## TNFAIP1 – BTB/POZ domain-containing adapter for CUL3-mediated RhoA degradation protein 2, Homo sapiens

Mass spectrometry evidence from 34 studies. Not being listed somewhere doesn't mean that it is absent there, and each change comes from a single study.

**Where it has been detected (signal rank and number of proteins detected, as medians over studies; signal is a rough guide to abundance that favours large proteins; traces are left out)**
- iPSC-derived macrophages: #2600 of 9100 (1 study)
- head and neck squamous cell carcinoma tumor: #3100 of 9200 (1 study)
- QBI-293 cells: #3500 of 7000 (1 study)
- HFFF2 cells (Homo sapiens with Human betaherpesvirus 5): #3700 of 6800 (1 study)
- fibroblasts (Homo sapiens with Murine respirovirus): #4300 of 7300 (1 study)
- fibroblasts: #4300 of 7300 (1 study)
- HFFF2 cells: #4200 of 6700 (1 study)
- K562 cells: #4000 of 5900 (1 study)
- KM12SM cells: #4500 of 6700 (1 study)
- A-498 cells: #4800 of 7400 (1 study)
- SW620 cells: #4700 of 6800 (1 study)
- IMR-90 cells: #5300 of 8500 (1 study)
- HCT116 cells: #5300 of 8300 (1 study)
- kidney tubular epithelial cells: #5700 of 9200 (1 study)
- Huh7 cells: #6300 of 10000 (2 studies, 6300 to 6400)
- 1321N1 cells: #6800 of 11000 (1 study)
- HEK293 cells: #7600 of 11000 (1 study)

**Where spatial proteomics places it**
- cytosol, including cytoskeleton: HCC827 cells, NCI-H322 cells
- plasma membrane (UniProt gives cytoplasm and nucleus): HEK293 cells

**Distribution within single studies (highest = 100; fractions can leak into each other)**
- HCC1954 cells 100, HCC1937 cells 80, SK-BR-3 cells 80, BT-549 cells 73, down to HCC1569 cells 45
- BT-20 cells 100, SUM149PT cells 90, HCC1143 cells 69, HCC38 cells 69, down to MCF7 cells 52

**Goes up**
- IFN-beta deltaS13 10x vs mock, in human A549 lung epithelial cells carrying an ISG15-promoter Renilla reporter (AIR cells): 1.6-fold (n=3)
- hypoxia (1% O2, 1 week) vs normoxia (21% O2), in human HEK293 wild-type cells: 1.9-fold (n=3)
- elesclomol with CuCl2 vs vehicle (DMSO), in human HT-1080 fibrosarcoma cells: 1.5-fold (n=3)
- Inflachromene (5 days) vs untreated, in proliferative early-passage human IMR90 lung fibroblasts: 1.9-fold (n=3)
- 8 uM Bortezomib (4 h) vs untreated, proliferative cells, in human IMR90 lung fibroblasts: 1.8-fold (n=4)
- 8 uM Bortezomib (4 h) vs untreated, senescent cells, in human IMR90 lung fibroblasts: 1.9-fold (n=4)
- day 17 of differentiation vs day 0, in human induced pluripotent stem cells differentiated into keratinocytes in culture: 1.7-fold (n=5)
- 100 nM CG-428 (2 h) vs DMSO, in human KM-12 colorectal cancer cells: 2-fold (n=3)
- 2% DMSO vs N2B27 medium without DMSO, in human naive pluripotent stem cells differentiated in 2D culture toward trophectoderm: 1.7-fold
- H2O2 (60 min) vs untreated, in chromatin fraction of human U2OS cells: 1.9-fold (n=4)

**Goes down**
- Torin vs DMSO, in cultured human cells (FamC set): 1.3-fold (n=4)
- Torin2 (24 h) vs DMSO, in human HMC3 microglial cells: 2-fold (n=3)
- PRLX-93936 (500 nM, 10 h) vs DMSO, in human PANC-1 pancreatic cancer cells: 1.8-fold (n=3)
- compound T (48 h) vs DMSO, in human PC3 cells: 2.8-fold (n=3)
- 10 µM TBBPA vs DMSO (4 days), in in vitro differentiated human SGBS adipocytes: quantified only in DMSO 4 days (n=4)
- 10 µM TCBPA vs DMSO (8 days), in in vitro differentiated human SGBS adipocytes: 1.9-fold (n=4)
- MVA infection (12 h) vs mock-infected (12 h), in PMA-differentiated human THP-1 macrophages: 1.5-fold (n=2)
- MVA infection with cytosine arabinoside (12 h) vs mock-infected (12 h), in PMA-differentiated human THP-1 macrophages: 1.5-fold (n=2)

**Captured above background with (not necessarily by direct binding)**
- YFP-PML pull-down vs wild-type control pull-down, both untreated, in anti-GFP nanobody pull-downs from nuclear extracts of human U2OS cells: 2.8-fold (n=4)
- TurboID-Δ133p53α pull-down vs TurboID alone, in streptavidin pull-downs from human U2OS Flp-In T-REx cells expressing TurboID fusions, induced with tetracycline for 24 h: quantified only in Δ133p53α (n=3)

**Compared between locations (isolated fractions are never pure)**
- late vs early endosomes, infected without amphotericin B, in Homo sapiens A549 cells: 2.1-fold lower (n=3)

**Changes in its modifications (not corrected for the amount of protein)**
- K168 ubiquitylation (GlyGly on lysine) (Q13829): atrial fibrillation vs sinus rhythm, in left atrial appendage tissue of patients undergoing cardiac valve surgery: 4-fold higher (n=3)
- K21 ubiquitylation (GlyGly on lysine) (Q13829): atrial fibrillation vs sinus rhythm, in left atrial appendage tissue of patients undergoing cardiac valve surgery: 3.6-fold higher (n=3)
- S280 phosphorylation (Q13829): DYRK1B-SFB overexpression (doxycycline, 36 h) vs DYRK1B control line, in human RPE1 epithelial cells: 1.4-fold lower (n=2)